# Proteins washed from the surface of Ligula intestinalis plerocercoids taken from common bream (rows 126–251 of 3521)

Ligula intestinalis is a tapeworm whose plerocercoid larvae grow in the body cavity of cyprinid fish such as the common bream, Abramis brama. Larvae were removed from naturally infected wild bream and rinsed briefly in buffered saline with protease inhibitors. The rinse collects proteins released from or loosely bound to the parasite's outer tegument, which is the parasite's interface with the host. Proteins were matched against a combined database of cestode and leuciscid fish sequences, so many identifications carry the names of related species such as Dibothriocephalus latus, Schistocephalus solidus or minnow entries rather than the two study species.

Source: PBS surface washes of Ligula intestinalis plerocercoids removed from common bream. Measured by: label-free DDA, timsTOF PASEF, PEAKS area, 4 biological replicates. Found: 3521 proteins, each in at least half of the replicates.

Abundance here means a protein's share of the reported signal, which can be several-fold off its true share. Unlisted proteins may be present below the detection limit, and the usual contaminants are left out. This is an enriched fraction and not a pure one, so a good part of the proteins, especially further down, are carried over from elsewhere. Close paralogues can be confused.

| Gene | Accession | Protein | Matched species | Abundance (%) | Detected in |
| --- | --- | --- | --- | --- | --- |
| R3I93_005529 | A0AAN9DEI5 | Large ribosomal subunit protein eL31 | Phoxinus phoxinus | 0.16 | 3/4 |
| R3I93_003301 | A0AAN9HCR2 | Tr-type G domain-containing protein | Phoxinus phoxinus | 0.15 | 4/4 |
| R3I93_013760 | A0AAN9CQK4 | Tubulin alpha chain | Phoxinus phoxinus | 0.15 | 4/4 |
| RPSA | A0AAN9H4L4 | Small ribosomal subunit protein uS2 | Phoxinus phoxinus | 0.15 | 4/4 |
| HDID_LOCUS1789 | A0A0R3SBE5 | glycogenin glucosyltransferase | Hymenolepis diminuta | 0.15 | 4/4 |
| DILT_LOCUS6047 | A0A3P7NXC4 | Calponin-homology (CH) domain-containing protein | Dibothriocephalus latus | 0.15 | 4/4 |
| DILT_LOCUS6327 | A0A3P7NY80 | Uncharacterized protein | Dibothriocephalus latus | 0.15 | 4/4 |
| R3I93_009002 | A0AAN9D6C7 | 14-3-3 domain-containing protein | Phoxinus phoxinus | 0.15 | 4/4 |
| DILT_LOCUS18321 | A0A3P7PCT4 | glutathione transferase | Dibothriocephalus latus | 0.14 | 4/4 |
| SSLN_LOCUS16765 | A0A183TJW7 | Perilipin-5 | Schistocephalus solidus | 0.14 | 4/4 |
| R3I93_019730 | A0AAN9CDM3 | Small ribosomal subunit protein uS9 | Phoxinus phoxinus | 0.14 | 4/4 |
| EGR_04228 | W6URQ0 | glycogenin glucosyltransferase | Echinococcus granulosus | 0.14 | 4/4 |
| EmuJ_000194000 | A0A087W0P1 | glycogenin glucosyltransferase | Echinococcus multilocularis | 0.14 | 4/4 |
| R3I93_012632 | A0AAN9CSD0 | ADF-H domain-containing protein | Phoxinus phoxinus | 0.14 | 4/4 |
| TR167045 | A0A0X3NYX4 | phosphoenolpyruvate carboxykinase (GTP) | Schistocephalus solidus | 0.14 | 4/4 |
| DILT_LOCUS12703 | A0A3P7P9W0 | Uncharacterized protein | Dibothriocephalus latus | 0.14 | 4/4 |
| R3I93_017352 | A0AAN9CJB9 | Parvalbumin | Phoxinus phoxinus | 0.14 | 4/4 |
| Tpi1b | A5YAH6 | Triosephosphate isomerase | Chondrostoma nasus | 0.14 | 4/4 |
| R3I93_008994 | A0AAN9D3Q1 | Small ribosomal subunit protein eS19 | Phoxinus phoxinus | 0.14 | 4/4 |
| R3I93_009508 | A0AAN9H7W7 | Cytosolic fatty-acid binding proteins domain-containing protein | Phoxinus phoxinus | 0.14 | 4/4 |
| DILT_LOCUS4287 | A0A3P6TZI8 | BAR domain-containing protein | Dibothriocephalus latus | 0.14 | 4/4 |
| R3I93_021889 | A0AAN9C7C0 | Eukaryotic translation initiation factor 5A | Phoxinus phoxinus | 0.14 | 4/4 |
| SSLN_LOCUS18730 | A0A183TQI2 | Dynein light chain | Schistocephalus solidus | 0.13 | 4/4 |
| R3I93_016402 | A0AAN9CL06 | Apolipoprotein E | Phoxinus phoxinus | 0.13 | 4/4 |
| R3I93_021173 | A0AAN9CDN7 | Heat shock cognate 71 kDa protein | Phoxinus phoxinus | 0.13 | 4/4 |
| R3I93_013036 | A0AAN9H3U2 | Catechol-O-methyltransferase domain containing 1 | Phoxinus phoxinus | 0.13 | 4/4 |
| R3I93_000871 | A0AAN9DQA5 | Fumarylacetoacetase | Phoxinus phoxinus | 0.13 | 4/4 |
| DILT_LOCUS8908 | A0A3P7LN44 | Cystatin domain-containing protein | Dibothriocephalus latus | 0.13 | 4/4 |
| DILT_LOCUS9151 | A0A3P7LIV4 | inorganic diphosphatase | Dibothriocephalus latus | 0.13 | 4/4 |
| R3I93_007027 | A0AAN9D5B5 | Alpha-amylase | Phoxinus phoxinus | 0.13 | 4/4 |
| A0A0R3WUQ1 | A0A0R3WUQ1 | MazF family transcriptional regulator | Hydatigena taeniaeformis | 0.13 | 4/4 |
| R3I93_005516 | A0AAN9DGM4 | Actin-related protein 3 | Phoxinus phoxinus | 0.13 | 4/4 |
| R3I93_005064 | A0AAN9DCR3 | Uncharacterized protein | Phoxinus phoxinus | 0.12 | 4/4 |
| R3I93_021840 | A0AAN9GTG8 | Asparagine synthetase [glutamine-hydrolyzing] | Phoxinus phoxinus | 0.12 | 4/4 |
| DILT_LOCUS6665 | A0A3P7L241 | Propionyl-CoA carboxylase beta chain, mitochondrial | Dibothriocephalus latus | 0.12 | 4/4 |
| R3I93_014003 | A0AAN9CWY5 | 14-3-3 domain-containing protein | Phoxinus phoxinus | 0.12 | 4/4 |
| R3I93_022927 | A0AAN9C6H6 | Histone H3 | Phoxinus phoxinus | 0.12 | 2/4 |
| R3I93_007239 | A0AAN9D8J6 | Large ribosomal subunit protein uL30 | Phoxinus phoxinus | 0.12 | 4/4 |
| DILT_LOCUS9782 | A0A3P7M756 | phosphoglucomutase (alpha-D-glucose-1,6-bisphosphate-dependent) | Dibothriocephalus latus | 0.12 | 4/4 |
| R3I93_009189 | A0AAN9HAG9 | Small ribosomal subunit protein uS4 | Phoxinus phoxinus | 0.12 | 4/4 |
| DILT_LOCUS4515 | A0A3P7KVT4 | Arginine kinase | Dibothriocephalus latus | 0.12 | 4/4 |
| R3I93_017770 | A0AAN9GW51 | Proteasome activator complex subunit 2 | Phoxinus phoxinus | 0.12 | 4/4 |
| R3I93_008160 | A0AAN9D613 | ADF-H domain-containing protein | Phoxinus phoxinus | 0.12 | 4/4 |
| DILT_LOCUS4842 | A0A3P7LRZ2 | Dynein light chain | Dibothriocephalus latus | 0.12 | 4/4 |
| R3I93_016312 | A0AAN9CJA4 | Small ribosomal subunit protein uS13 | Phoxinus phoxinus | 0.12 | 4/4 |
| R3I93_011133 | A0AAN9H540 | Peptidase S53 domain-containing protein | Phoxinus phoxinus | 0.11 | 4/4 |
| DILT_LOCUS5435 | A0A3P7KYE9 | Alpha-D-phosphohexomutase alpha/beta/alpha domain-containing protein | Dibothriocephalus latus | 0.11 | 4/4 |
| R3I93_014056 | A0AAN9CTR4 | peptidylprolyl isomerase | Phoxinus phoxinus | 0.11 | 4/4 |
| DILT_LOCUS5057 | A0A3P7NUP4 | Dynein light chain | Dibothriocephalus latus | 0.11 | 4/4 |
| PFKA | A0A0X3P773 | ATP-dependent 6-phosphofructokinase | Schistocephalus solidus | 0.11 | 4/4 |
| R3I93_001505 | A0AAN9DHB7 | Small ribosomal subunit protein uS5 | Phoxinus phoxinus | 0.11 | 4/4 |
| DILT_LOCUS2192 | A0A3P6S6B3 | Dynein light chain | Dibothriocephalus latus | 0.11 | 4/4 |
| R3I93_021197 | A0AAN9C842 | Clathrin heavy chain | Phoxinus phoxinus | 0.11 | 4/4 |
| DILT_LOCUS7835 | A0A3P7L5S9 | Annexin | Dibothriocephalus latus | 0.11 | 4/4 |
| R3I93_008066 | A0AAN9D5M6 | Cholesteryl ester transfer protein | Phoxinus phoxinus | 0.11 | 4/4 |
| DILT_LOCUS511 | A0A3P6PNM5 | EF-hand domain-containing protein | Dibothriocephalus latus | 0.11 | 4/4 |
| R3I93_021030 | A0AAN9C8X7 | 40S ribosomal protein S25 | Phoxinus phoxinus | 0.11 | 4/4 |
| DILT_LOCUS4196 | A0A3P6VE76 | phosphogluconate dehydrogenase (NADP(+)-dependent, decarboxylating) | Dibothriocephalus latus | 0.11 | 4/4 |
| R3I93_017428 | A0AAN9GXG6 | RRM domain-containing protein | Phoxinus phoxinus | 0.11 | 4/4 |
| R3I93_010213 | A0AAN9D5V4 | IF rod domain-containing protein | Phoxinus phoxinus | 0.11 | 4/4 |
| R3I93_014518 | A0AAN9CQ63 | Large ribosomal subunit protein uL22 | Phoxinus phoxinus | 0.11 | 4/4 |
| R3I93_011005 | A0AAN9H7T3 | Malate dehydrogenase | Phoxinus phoxinus | 0.11 | 4/4 |
| R3I93_021839 | A0AAN9GRI5 | Asparagine synthetase [glutamine-hydrolyzing] | Phoxinus phoxinus | 0.11 | 4/4 |
| TR98115 | A0A0X3P2V9 | ATP-dependent 6-phosphofructokinase | Schistocephalus solidus | 0.11 | 4/4 |
| R3I93_016042 | A0AAN9CJ34 | Large ribosomal subunit protein eL30 | Phoxinus phoxinus | 0.1 | 4/4 |
| Tpi-B | Q8JH26 | Triosephosphate isomerase | Hesperoleucus symmetricus | 0.1 | 4/4 |
| DILT_LOCUS11937 | A0A3P7PDG9 | T-complex protein 1 subunit gamma | Dibothriocephalus latus | 0.1 | 4/4 |
| DILT_LOCUS9511 | A0A3P7LJW7 | Myosin tail domain-containing protein | Dibothriocephalus latus | 0.1 | 4/4 |
| R3I93_005896 | A0AAN9D926 | 40S ribosomal protein S6 | Phoxinus phoxinus | 0.1 | 4/4 |
| R3I93_013266 | A0AAN9CPW2 | Large ribosomal subunit protein eL6 | Phoxinus phoxinus | 0.1 | 4/4 |
| R3I93_018663 | A0AAN9CER7 | Ribosomal protein L10e/L16 domain-containing protein | Phoxinus phoxinus | 0.1 | 4/4 |
| TR161087 | A0A0X3NUL7 | 6-phosphogluconate dehydrogenase, decarboxylating | Schistocephalus solidus | 0.1 | 4/4 |
| DILT_LOCUS3841 | A0A3P6TSU2 | EF-hand domain-containing protein | Dibothriocephalus latus | 0.1 | 4/4 |
| R3I93_003303 | A0AAN9HF81 | Transitional endoplasmic reticulum ATPase | Phoxinus phoxinus | 0.1 | 4/4 |
| TKT | A0A0X3PJF5 | transketolase | Schistocephalus solidus | 0.1 | 4/4 |
| R3I93_016216 | A0AAN9CJK0 | 14-3-3 domain-containing protein | Phoxinus phoxinus | 0.1 | 4/4 |
| R3I93_000170 | A0AAN9DLT3 | 60S ribosomal protein L13 | Phoxinus phoxinus | 0.1 | 4/4 |
| R3I93_005649 | A0AAN9D9Z5 | Tubulin beta chain | Phoxinus phoxinus | 0.099 | 4/4 |
| KTRC | A0A0X3NHJ9 | Taurocyamine kinase | Schistocephalus solidus | 0.099 | 4/4 |
| DILT_LOCUS6503 | A0A3P7NQB9 | Actin-related protein 3 | Dibothriocephalus latus | 0.099 | 4/4 |
| R3I93_020522 | A0AAN9CCF0 | Aminopeptidase | Phoxinus phoxinus | 0.098 | 4/4 |
| DILT_LOCUS8768 | A0A3P7LMP4 | Superoxide dismutase copper/zinc binding domain-containing protein | Dibothriocephalus latus | 0.098 | 4/4 |
| PROF | A0A0X3NZI7 | Profilin | Schistocephalus solidus | 0.098 | 4/4 |
| R3I93_021955 | A0AAN9C7H3 | Homogentisate 1,2-dioxygenase | Phoxinus phoxinus | 0.097 | 4/4 |
| R3I93_006052 | A0AAN9DAK3 | TCTP domain-containing protein | Phoxinus phoxinus | 0.096 | 4/4 |
| DILT_LOCUS2922 | A0A3P6T4X3 | Filamin | Dibothriocephalus latus | 0.095 | 4/4 |
| R3I93_013018 | A0AAN9CTL1 | S-adenosylmethionine synthase | Phoxinus phoxinus | 0.094 | 4/4 |
| R3I93_023072 | A0AAN9C611 | Proteasome subunit alpha type | Phoxinus phoxinus | 0.094 | 4/4 |
| TR155595 | A0A0X3P7I5 | Paramyosin | Schistocephalus solidus | 0.094 | 4/4 |
| R3I93_003463 | A0AAN9HF94 | Lipocalin/cytosolic fatty-acid binding domain-containing protein | Phoxinus phoxinus | 0.094 | 4/4 |
| R3I93_006419 | A0AAN9D922 | C-type lectin domain-containing protein | Phoxinus phoxinus | 0.094 | 4/4 |
| ARP3 | A0A0X3NX65 | Actin-related protein 3 | Schistocephalus solidus | 0.094 | 4/4 |
| DILT_LOCUS999 | A0A3P6Q9R1 | Glycolipid transfer protein domain-containing protein | Dibothriocephalus latus | 0.094 | 3/4 |
| R3I93_014693 | A0AAN9H0A3 | Large ribosomal subunit protein uL23 | Phoxinus phoxinus | 0.093 | 4/4 |
| B7T9J6 | B7T9J6 | Ribosomal protein L23a | Pimephales promelas | 0.093 | 4/4 |
| R3I93_019690 | A0AAN9CC03 | Staphylococcal nuclease domain-containing protein | Phoxinus phoxinus | 0.093 | 4/4 |
| SSLN_LOCUS8904 | A0A3P7CAT4 | Phosphagen kinase C-terminal domain-containing protein | Schistocephalus solidus | 0.093 | 4/4 |
| K7X6Z0 | K7X6Z0 | Eukaryotic translation initiation factor 5A | Spirometra erinaceieuropaei | 0.093 | 4/4 |
| DILT_LOCUS2851 | A0A3P6UJE9 | Malic enzyme | Dibothriocephalus latus | 0.093 | 3/4 |
| R3I93_008500 | A0AAN9H8V5 | NAD(P)-binding domain-containing protein | Phoxinus phoxinus | 0.091 | 4/4 |
| SSLN_LOCUS12377 | A0A3P7CMF5 | Paramyosin | Schistocephalus solidus | 0.091 | 4/4 |
| ACT1 | P68555 | Actin | Taenia solium | 0.091 | 4/4 |
| DILT_LOCUS6591 | A0A3P7LBE7 | Profilin | Dibothriocephalus latus | 0.091 | 4/4 |
| MCOS_LOCUS7643 | A0A0R3UJF9 | Actin | Mesocestoides corti | 0.091 | 4/4 |
| R3I93_022109 | A0AAN9C6E5 | Proteasome activator complex subunit 1 | Phoxinus phoxinus | 0.091 | 4/4 |
| DILT_LOCUS4519 | A0A3P7LFG8 | Malate dehydrogenase, cytoplasmic | Dibothriocephalus latus | 0.091 | 4/4 |
| R3I93_015931 | A0AAN9CIG8 | Cathepsin propeptide inhibitor domain-containing protein | Phoxinus phoxinus | 0.09 | 4/4 |
| FKB12 | A0A0X3PMD4 | peptidylprolyl isomerase | Schistocephalus solidus | 0.09 | 4/4 |
| R3I93_008767 | A0AAN9D3Q0 | Large ribosomal subunit protein uL15/eL18 domain-containing protein | Phoxinus phoxinus | 0.09 | 4/4 |
| R3I93_011226 | A0AAN9D3Q8 | LIM zinc-binding domain-containing protein | Phoxinus phoxinus | 0.09 | 3/4 |
| SSLN_LOCUS17302 | A0A183TLF3 | Propionyl-CoA carboxylase alpha chain, mitochondrial | Schistocephalus solidus | 0.09 | 4/4 |
| R3I93_015514 | A0AAN9H0G6 | ADP/ATP translocase | Phoxinus phoxinus | 0.089 | 4/4 |
| R3I93_001940 | A0AAN9HE41 | 60S ribosomal protein L27 | Phoxinus phoxinus | 0.089 | 4/4 |
| R3I93_006019 | A0AAN9HBB2 | High mobility group protein B2 | Phoxinus phoxinus | 0.089 | 4/4 |
| DILT_LOCUS13346 | A0A3P7M6X2 | Stress-induced-phosphoprotein 1 | Dibothriocephalus latus | 0.089 | 4/4 |
| R3I93_018903 | A0AAN9CE27 | 40S ribosomal protein S12 | Phoxinus phoxinus | 0.088 | 4/4 |
| R3I93_000815 | A0AAN9DM16 | Prostaglandin reductase 1 | Phoxinus phoxinus | 0.088 | 4/4 |
| R3I93_007943 | A0AAN9D9X8 | Isocitrate dehydrogenase | Phoxinus phoxinus | 0.088 | 4/4 |
| R3I93_002040 | A0AAN9DKL8 | LIM and SH3 domain protein 1 | Phoxinus phoxinus | 0.088 | 4/4 |
| R3I93_010028 | A0AAN9D129 | Vigilin | Phoxinus phoxinus | 0.087 | 4/4 |
| TRY | B5AEC7 | trypsin | Rhinichthys atratulus | 0.087 | 4/4 |
| DILT_LOCUS2794 | A0A3P6TC02 | phosphopyruvate hydratase | Dibothriocephalus latus | 0.087 | 4/4 |
| K7X7M3 | K7X7M3 | Triosephosphate isomerase | Spirometra erinaceieuropaei | 0.086 | 3/4 |
| R3I93_000041 | A0AAN9HHH8 | Small ribosomal subunit protein uS10 | Phoxinus phoxinus | 0.086 | 4/4 |
| R3I93_004125 | A0AAN9HDD1 | Alpha-2-macroglobulin-like | Phoxinus phoxinus | 0.086 | 4/4 |
| R3I93_014726 | A0AAN9H1D3 | Dipeptidyl peptidase 3 | Phoxinus phoxinus | 0.086 | 4/4 |